Title: Proteome of stationary-phase Pseudomonas aeruginosa strain B grown in Mueller–Hinton broth (rows 1–307 of 1847)

Whole-cell proteins were measured by label-free shotgun proteomics in Pseudomonas aeruginosa grown overnight into stationary phase in cation-adjusted Mueller–Hinton broth, before antibiotic exposure. Strain B is one of three strains in the study: the reference strain PAO1 or one of two clinical isolates recovered from chronic leg-ulcer wounds. Which one it is was not stated.

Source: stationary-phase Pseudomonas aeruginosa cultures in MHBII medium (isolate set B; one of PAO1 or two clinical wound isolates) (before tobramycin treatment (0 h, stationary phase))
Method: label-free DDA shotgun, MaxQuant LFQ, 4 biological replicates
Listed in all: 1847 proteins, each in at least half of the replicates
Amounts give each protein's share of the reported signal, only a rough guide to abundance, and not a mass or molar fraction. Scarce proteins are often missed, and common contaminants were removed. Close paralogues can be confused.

rank	gene	name	amount (%)	detected_in
1	groEL	Chaperonin GroEL	3.5	4/4
2	tufA	Elongation factor Tu	3.2	4/4
3	oprF	Outer membrane porin F	2	4/4
4	pchE	Pyochelin synthetase PchE	1.5	4/4
5	fptA	Fe(3+)-pyochelin receptor	1.5	4/4
6	icd	Isocitrate dehydrogenase	1.5	4/4
7	hpd	4-hydroxyphenylpyruvate dioxygenase	1.3	4/4
8	icmP	Insulin-cleaving metalloproteinase outer membrane protein	1.3	4/4
9	hupB	DNA-binding protein HU-beta	1.2	4/4
10	PA3529	Probable peroxidase	1.2	4/4
11	dnaK	Chaperone protein DnaK	1	4/4
12	atpA	ATP synthase subunit alpha	1	4/4
13	oprI	Major outer membrane lipoprotein	1	4/4
14	PA3309	UspA domain-containing protein	0.97	4/4
15	pchF	Pyochelin synthetase PchF	0.97	4/4
16	fusA	Elongation factor G 1	0.92	4/4
17	ahpC	Alkyl hydroperoxide reductase C	0.84	4/4
18	atpD	ATP synthase subunit beta	0.84	4/4
19	rpoC	DNA-directed RNA polymerase subunit beta'	0.82	4/4
20	lpdG	Dihydrolipoyl dehydrogenase	0.81	4/4
21	rpoB	DNA-directed RNA polymerase subunit beta	0.78	4/4
22	sucC	Succinate--CoA ligase [ADP-forming] subunit beta	0.7	4/4
23	mvaT	MvaT	0.69	4/4
24	fumC2	Fumarate hydratase class II 2	0.68	4/4
25	PA5312	Probable aldehyde dehydrogenase	0.68	4/4
26	aceE	Pyruvate dehydrogenase E1 component	0.63	4/4
27	PA5178	Potassium binding protein Kbp	0.62	4/4
28	mmsA	Methylmalonate-semialdehyde dehydrogenase [acylating]	0.58	4/4
29	PA2634	Isocitrate lyase	0.55	4/4
30	PA0459	Probable ClpA/B protease ATP binding subunit	0.53	4/4
31	rpsA	Small ribosomal subunit protein bS1	0.52	4/4
32	htpG	Chaperone protein HtpG	0.51	4/4
33	gdhB	NAD-specific glutamate dehydrogenase	0.51	4/4
34	PA0588	PrkA AAA domain-containing protein	0.5	4/4
35	oprC	Putative copper transport outer membrane porin OprC	0.49	4/4
36	putA	Bifunctional protein PutA	0.49	4/4
37	groES	Co-chaperonin GroES	0.46	4/4
38	oprG	Outer membrane protein OprG	0.45	4/4
39	sucD	Succinate--CoA ligase [ADP-forming] subunit alpha	0.44	4/4
40	arcB	Ornithine carbamoyltransferase, catabolic	0.44	4/4
41	davT	5-aminovalerate aminotransferase DavT	0.44	4/4
42	sdhA	Succinate dehydrogenase flavoprotein subunit	0.42	4/4
43	arcA	Arginine deiminase	0.42	4/4
44	ahcY	Adenosylhomocysteinase	0.42	4/4
45	ppsA	Phosphoenolpyruvate synthase	0.42	4/4
46	sucB	Dihydrolipoyllysine-residue succinyltransferase component of 2-oxoglutarate dehydrogenase complex	0.41	4/4
47	gltA	Citrate synthase	0.39	4/4
48	phaF	Polyhydroxyalkanoate synthesis protein PhaF	0.39	4/4
49	pal	Peptidoglycan-associated lipoprotein	0.38	4/4
50	PA4078	Probable nonribosomal peptide synthetase	0.38	4/4
51	glcB	Malate synthase G	0.38	4/4
52	phhC	Aromatic-amino-acid aminotransferase	0.37	4/4
53	etfA	Electron transfer flavoprotein subunit alpha	0.37	4/4
54	sucA	2-oxoglutarate dehydrogenase (E1 subunit)	0.36	4/4
55	davD	Glutarate-semialdehyde dehydrogenase	0.36	4/4
56	chiC	Chitinase	0.36	4/4
57	acsA1	Acetyl-coenzyme A synthetase 1	0.35	4/4
58	acpP1	Acyl carrier protein 1	0.35	4/4
59	tsf	Elongation factor Ts	0.34	4/4
60	rpsC	Small ribosomal subunit protein uS3	0.34	4/4
61	hmgA	Homogentisate 1,2-dioxygenase	0.34	4/4
62	PA3001	Glyceraldehyde-3-phosphate dehydrogenase	0.34	4/4
63	bkdB	Lipoamide acyltransferase component of branched-chain alpha-keto acid dehydrogenase complex	0.33	4/4
64	rplL	Large ribosomal subunit protein bL12	0.33	4/4
65	rplB	Large ribosomal subunit protein uL2	0.32	4/4
66	pnp	Polyribonucleotide nucleotidyltransferase	0.32	4/4
67	PA4222	Probable ATP-binding component of ABC transporter	0.3	4/4
68	aceF	Dihydrolipoyllysine-residue acetyltransferase component of pyruvate dehydrogenase complex	0.3	4/4
69	rplA	Large ribosomal subunit protein uL1	0.3	4/4
70	rpoA	DNA-directed RNA polymerase subunit alpha	0.3	4/4
71	rpsD	Small ribosomal subunit protein uS4	0.3	4/4
72	glnA	Glutamine synthetase	0.3	4/4
73	etfB	Electron transfer flavoprotein subunit beta	0.29	4/4
74	rplY	Large ribosomal subunit protein bL25	0.29	4/4
75	clpB	Chaperone protein ClpB	0.28	4/4
76	oprE	Anaerobically-induced outer membrane porin OprE	0.28	4/4
77	PA2553	Probable acyl-CoA thiolase	0.27	4/4
78	pepA	Cytosol aminopeptidase	0.27	4/4
79	rpsG	Small ribosomal subunit protein uS7	0.26	4/4
80	PA3450	Probable antioxidant protein	0.26	4/4
81	PA4595	Probable ATP-binding component of ABC transporter	0.26	4/4
82	atpF	ATP synthase subunit b	0.26	4/4
83	PA0745	Probable enoyl-CoA hydratase/isomerase	0.26	4/4
84	clpP2	ATP-dependent Clp protease proteolytic subunit 2	0.25	4/4
85	ilvC	Ketol-acid reductoisomerase (NADP(+))	0.25	4/4
86	rplJ	Large ribosomal subunit protein uL10	0.24	4/4
87	bkdA1	2-oxoisovalerate dehydrogenase subunit alpha	0.24	4/4
88	rpsB	Small ribosomal subunit protein uS2	0.24	4/4
89	lptF	Lipotoxon F, LptF	0.24	4/4
90	oprD	Porin D	0.23	4/4
91	PA0962	Probable dna-binding stress protein	0.23	4/4
92	PA4223	Probable ATP-binding component of ABC transporter	0.23	4/4
93	mmsB	3-hydroxyisobutyrate dehydrogenase	0.22	4/4
94	guaB	Inosine-5-monophosphate dehydrogenase	0.22	4/4
95	fahA	Fumarylacetoacetase	0.22	4/4
96	atoB	Acetyl-CoA acetyltransferase	0.22	4/4
97	ndk	Nucleoside diphosphate kinase	0.22	4/4
98	rplE	Large ribosomal subunit protein uL5	0.22	4/4
99	lpdV	Dihydrolipoyl dehydrogenase	0.22	4/4
100	PA2760	Probable outer membrane protein	0.21	4/4
101	acnB	Aconitate hydratase B	0.21	4/4
102	phhB	Pterin-4-alpha-carbinolamine dehydratase	0.21	4/4
103	PA5339	RidA family protein	0.21	4/4
104	adhA	Alcohol dehydrogenase	0.2	4/4
105	rplF	Large ribosomal subunit protein uL6	0.2	4/4
106	algP	Transcriptional regulatory protein AlgP	0.2	4/4
107	pchG	Pyochelin biosynthetic protein PchG	0.2	4/4
108	PA2815	Probable acyl-CoA dehydrogenase	0.2	4/4
109	PA3040	DUF883 domain-containing protein	0.2	4/4
110	carB	Carbamoyl phosphate synthase large chain	0.2	4/4
111	PA1159	Probable cold-shock protein	0.2	4/4
112	pilA	Type IV major pilin protein PilA	0.2	4/4
113	PA0122	Hemolysin	0.2	4/4
114	rplO	Large ribosomal subunit protein uL15	0.2	4/4
115	eno	Enolase	0.19	4/4
116	rplD	Large ribosomal subunit protein uL4	0.19	4/4
117	infB	Translation initiation factor IF-2	0.19	4/4
118	spuC	Putrescine--pyruvate aminotransferase	0.19	4/4
119	aspS	Aspartate--tRNA(Asp/Asn) ligase	0.19	4/4
120	rplM	Large ribosomal subunit protein uL13	0.19	4/4
121	ilvE	Branched-chain-amino-acid aminotransferase	0.19	4/4
122	rne	Ribonuclease E	0.19	4/4
123	grpE	Protein GrpE	0.18	4/4
124	secA	Protein translocase subunit SecA	0.18	4/4
125	metK	S-adenosylmethionine synthase	0.18	4/4
126	rpmB	Large ribosomal subunit protein bL28	0.18	4/4
127	rpsM	Small ribosomal subunit protein uS13	0.18	4/4
128	PA0456	Probable cold-shock protein	0.18	4/4
129	atpG	ATP synthase gamma chain	0.17	4/4
130	PA5046	Malic enzyme	0.17	4/4
131	pvdH	L-2,4-diaminobutyrate:2-ketoglutarate 4-aminotransferase, PvdH	0.17	4/4
132	pctA	Methyl-accepting chemotaxis protein PctA	0.17	4/4
133	dnaN	Beta sliding clamp	0.17	4/4
134	hemB	Delta-aminolevulinic acid dehydratase	0.17	4/4
135	idh	Isocitrate dehydrogenase	0.17	4/4
136	accC	Biotin carboxylase	0.17	4/4
137	rplN	Large ribosomal subunit protein uL14	0.17	4/4
138	rplV	Large ribosomal subunit protein uL22	0.17	4/4
139	aspC	Aspartate aminotransferase	0.17	4/4
140	prpC	Citrate synthase	0.17	4/4
141	PA4495	DUF541 domain-containing protein	0.16	4/4
142	PA1041	Probable outer membrane protein	0.16	4/4
143	PA1833	Probable oxidoreductase	0.16	4/4
144	rplS	Large ribosomal subunit protein bL19	0.16	4/4
145	PA4352	UspA domain-containing protein	0.16	4/4
146	hupA	DNA-binding protein HU-alpha	0.16	4/4
147	aspA	Aspartate ammonia-lyase	0.16	4/4
148	PA4022	Probable aldehyde dehydrogenase	0.16	4/4
149	rplR	Large ribosomal subunit protein uL18	0.16	4/4
150	pykA	Pyruvate kinase	0.16	4/4
151	PA3940	Probable DNA binding protein	0.15	4/4
152	fba	Fructose-bisphosphate aldolase	0.15	4/4
153	rplK	Large ribosomal subunit protein uL11	0.15	4/4
154	rpsF	Small ribosomal subunit protein bS6	0.15	4/4
155	PA5061	Poly(3-hydroxyalkanoate) granule-associated protein PhaI	0.15	4/4
156	PA3729	Flotillin family protein	0.15	4/4
157	trxA	Thioredoxin	0.15	4/4
158	PA2575	Nitroreductase domain-containing protein	0.15	4/4
159	rplC	Large ribosomal subunit protein uL3	0.15	4/4
160	pyrG	CTP synthase	0.15	4/4
161	oprH	PhoP/Q and low Mg2+ inducible outer membrane protein H1	0.15	4/4
162	prpD	Propionate catabolic protein PrpD	0.15	4/4
163	rplI	Large ribosomal subunit protein bL9	0.15	4/4
164	phuR	Heme/hemoglobin uptake outer membrane receptor PhuR	0.15	4/4
165	rpsE	Small ribosomal subunit protein uS5	0.14	4/4
166	purA	Adenylosuccinate synthetase	0.14	4/4
167	nusA	Transcription termination/antitermination protein NusA	0.14	4/4
168	rpmC	Large ribosomal subunit protein uL29	0.14	4/4
169	maeA	NAD-dependent malic enzyme	0.14	4/4
170	minD	Site-determining protein	0.14	4/4
171	pepN	Aminopeptidase N	0.14	4/4
172	gcdH	Glutaryl-CoA dehydrogenase	0.14	4/4
173	hutU	Urocanate hydratase	0.14	4/4
174	fadB	Fatty acid oxidation complex subunit alpha	0.14	4/4
175	ansB	Glutaminase-asparaginase	0.14	4/4
176	tpx	Thiol peroxidase	0.13	4/4
177	amiE	Aliphatic amidase	0.13	4/4
178	argG	Argininosuccinate synthase	0.13	4/4
179	PA3349	Probable chemotaxis protein	0.13	4/4
180	rplX	Large ribosomal subunit protein uL24	0.13	4/4
181	PA0399	Cystathionine beta-synthase	0.13	4/4
182	rpsI	Small ribosomal subunit protein uS9	0.13	4/4
183	cysB	Transcriptional regulator CysB	0.13	4/4
184	hflK	Protein HflK	0.13	4/4
185	lpxC	UDP-3-O-acyl-N-acetylglucosamine deacetylase	0.13	4/4
186	ppk	Polyphosphate kinase	0.13	4/4
187	tktA	Transketolase	0.12	4/4
188	pilF	Type IV pilus assembly protein PilF	0.12	3/4
189	rpsJ	Small ribosomal subunit protein uS10	0.12	4/4
190	gyrA	DNA gyrase subunit A	0.12	4/4
191	acnA	Aconitate hydratase A	0.12	4/4
192	oprM	Outer membrane protein OprM	0.12	4/4
193	fimV	Motility hub protein FimV	0.12	4/4
194	purL	Phosphoribosylformylglycinamidine synthase	0.12	4/4
195	mcpB	Methyl-accepting chemotaxis protein McpB	0.12	4/4
196	PA2667	MvaT DNA-binding domain-containing protein	0.12	4/4
197	PA1053	Glycine zipper 2TM domain-containing protein	0.12	4/4
198	proS	Proline--tRNA ligase	0.12	4/4
199	mexA	Multidrug resistance protein MexA	0.11	4/4
200	rplP	Large ribosomal subunit protein uL16	0.11	4/4
201	rplQ	Large ribosomal subunit protein bL17	0.11	4/4
202	PA4372	Imelysin-like domain-containing protein	0.11	4/4
203	fabG	3-oxoacyl-[acyl-carrier-protein] reductase FabG	0.11	4/4
204	pckA	Phosphoenolpyruvate carboxykinase (ATP)	0.11	4/4
205	ppiB	Peptidyl-prolyl cis-trans isomerase	0.11	4/4
206	leuS	Leucine--tRNA ligase	0.11	4/4
207	PA3441	Probable molybdopterin-binding protein	0.11	4/4
208	PA3031	Lipoprotein YgdI/YgdR-like SH3-like domain-containing protein	0.11	4/4
209	fleQ	Transcriptional regulator FleQ	0.11	4/4
210	PA2393	Probable dipeptidase	0.11	4/4
211	mqo2	Probable malate:quinone oxidoreductase 2	0.11	4/4
212	rpsQ	Small ribosomal subunit protein uS17	0.1	4/4
213	rpsR	Small ribosomal subunit protein bS18	0.1	4/4
214	fliC	B-type flagellin	0.1	4/4
215	guaA	GMP synthase [glutamine-hydrolyzing]	0.1	4/4
216	hflC	Protein HflC	0.1	4/4
217	opr86	Outer membrane protein assembly factor BamA	0.1	4/4
218	rplU	Large ribosomal subunit protein bL21	0.1	4/4
219	rpsP	Small ribosomal subunit protein bS16	0.1	4/4
220	sdhB	Succinate dehydrogenase (B subunit)	0.1	4/4
221	hemL	Glutamate-1-semialdehyde 2,1-aminomutase	0.1	4/4
222	serA	D-3-phosphoglycerate dehydrogenase	0.1	4/4
223	rplT	Large ribosomal subunit protein bL20	0.1	4/4
224	clpX	ATP-dependent Clp protease ATP-binding subunit ClpX	0.1	4/4
225	ribB	3,4-dihydroxy-2-butanone 4-phosphate synthase	0.099	4/4
226	rpsH	Small ribosomal subunit protein uS8	0.098	4/4
227	pchD	Pyochelin synthase PchD	0.098	4/4
228	PA5435	Probable transcarboxylase subunit	0.098	4/4
229	lptD	LPS-assembly protein LptD	0.097	4/4
230	prs	Ribose-phosphate pyrophosphokinase	0.096	4/4
231	PA3262	Peptidyl-prolyl cis-trans isomerase	0.096	4/4
232	rpsS	Small ribosomal subunit protein uS19	0.096	4/4
233	rpoD	RNA polymerase sigma factor RpoD	0.094	4/4
234	arcC	Carbamate kinase	0.093	4/4
235	PA1324	Carboxypeptidase regulatory-like domain-containing protein	0.093	4/4
236	sthA	Soluble pyridine nucleotide transhydrogenase	0.092	4/4
237	ftnA	Bacterial ferritin	0.092	4/4
238	aruC	Succinylornithine transaminase/acetylornithine aminotransferase	0.091	4/4
239	ppiD	Peptidylprolyl isomerase	0.091	4/4
240	PA0400	Probable cystathionine gamma-lyase	0.09	4/4
241	argS	Arginine--tRNA ligase	0.09	4/4
242	ubiE	Ubiquinone/menaquinone biosynthesis C-methyltransferase UbiE	0.09	4/4
243	metY	Homocysteine synthase	0.088	4/4
244	PA3613	Xylulose 5-phosphate/Fructose 6-phosphate phosphoketolase N-terminal domain-containing protein	0.088	4/4
245	osmE	Osmotically inducible lipoprotein OsmE	0.087	4/4
246	atpC	ATP synthase epsilon chain	0.087	4/4
247	pvdF	Pyoverdine synthetase F	0.087	4/4
248	PA4395	Cyclic di-GMP-binding protein PA4395	0.087	4/4
249	efp	Elongation factor P	0.086	4/4
250	rpsU	Small ribosomal subunit protein bS21	0.086	4/4
251	spuI	Probable glutamine synthetase	0.085	4/4
252	cysNC	Bifunctional enzyme CysN/CysC	0.085	4/4
253	mexB	Multidrug resistance protein MexB	0.084	4/4
254	nrdA	Ribonucleoside-diphosphate reductase	0.084	4/4
255	alaS	Alanine--tRNA ligase	0.084	4/4
256	rmlB	dTDP-glucose 4,6-dehydratase	0.083	4/4
257	metG	Methionine--tRNA ligase	0.083	4/4
258	ssuD	Alkanesulfonate monooxygenase	0.083	4/4
259	PA4701	Aminoglycoside phosphotransferase domain-containing protein	0.083	4/4
260	fadD1	Long-chain-fatty-acid--CoA ligase	0.082	4/4
261	PA3731	PspA/IM30 family protein	0.082	4/4
262	PA1772	Putative 4-hydroxy-4-methyl-2-oxoglutarate aldolase	0.081	4/4
263	glnK	Nitrogen regulatory protein P-II 2	0.081	4/4
264	PA1011	Outer membrane protein assembly factor BamC	0.08	4/4
265	lptE	LPS-assembly lipoprotein LptE	0.08	4/4
266	PA5245	Glyoxalase	0.08	4/4
267	lon	Lon protease	0.079	4/4
268	PA4709	Probable hemin degrading factor	0.079	4/4
269	bkdA2	2-oxoisovalerate dehydrogenase subunit beta	0.079	4/4
270	PA3723	Probable FMN oxidoreductase	0.079	4/4
271	dacC	D-ala-D-ala-carboxypeptidase	0.078	4/4
272	PA4842	DUF2333 family protein	0.078	4/4
273	lysS	Lysine--tRNA ligase	0.078	4/4
274	PA4431	Ubiquinol-cytochrome c reductase iron-sulfur subunit	0.077	4/4
275	tal	Transaldolase	0.076	4/4
276	ppa	Inorganic pyrophosphatase	0.076	4/4
277	PA0744	Probable enoyl-CoA hydratase/isomerase	0.075	4/4
278	accB	Biotin carboxyl carrier protein of acetyl-CoA carboxylase	0.075	4/4
279	gyrB	DNA gyrase subunit B	0.074	4/4
280	rpsO	Small ribosomal subunit protein uS15	0.074	4/4
281	pheT	Phenylalanine--tRNA ligase beta subunit	0.073	4/4
282	pilJ	Protein PilJ	0.073	4/4
283	glyS	Glycine--tRNA ligase beta subunit	0.073	4/4
284	valS	Valine--tRNA ligase	0.073	4/4
285	fumC1	Fumarate hydratase class II 1	0.073	4/4
286	purF	Amidophosphoribosyltransferase	0.073	4/4
287	PA4639	Lipoprotein	0.073	4/4
288	PA2552	Probable acyl-CoA dehydrogenase	0.073	4/4
289	thrS	Threonine--tRNA ligase	0.071	4/4
290	greA	Transcription elongation factor GreA	0.071	4/4
291	ftsA	Cell division protein FtsA	0.071	4/4
292	PA1789	UspA domain-containing protein	0.071	4/4
293	rpsL	Small ribosomal subunit protein uS12	0.071	4/4
294	rpsN	Small ribosomal subunit protein uS14	0.071	4/4
295	rho	Transcription termination factor Rho	0.071	4/4
296	secB	Protein-export protein SecB	0.07	4/4
297	ftsZ	Cell division protein FtsZ	0.07	4/4
298	hslU	ATP-dependent protease ATPase subunit HslU	0.07	4/4
299	mcpN	Methyl-accepting chemotaxis protein McpN	0.07	4/4
300	infC	Translation initiation factor IF-3	0.07	4/4
301	ileS	Isoleucine--tRNA ligase	0.069	4/4
302	liuD	Methylcrotonyl-CoA carboxylase, alpha-subunit (Biotin-containing)	0.069	4/4
303	gatA	Glutamyl-tRNA(Gln) amidotransferase subunit A	0.069	4/4
304	bdhA	3-hydroxybutyrate dehydrogenase	0.068	4/4
305	ribH	6,7-dimethyl-8-ribityllumazine synthase	0.068	4/4
306	frr	Ribosome-recycling factor	0.068	4/4
307	PA4441	Z-ring associated protein G	0.068	4/4

The pyochelin siderophore system ranks very high here: the synthetases PchE and PchF and the receptor FptA are near the top, consistent with iron-starved stationary cells. The glyoxylate shunt enzymes isocitrate lyase and malate synthase GlcB are also prominent, as expected when cells rely on acetate or fatty-acid-derived carbon after preferred nutrients run out.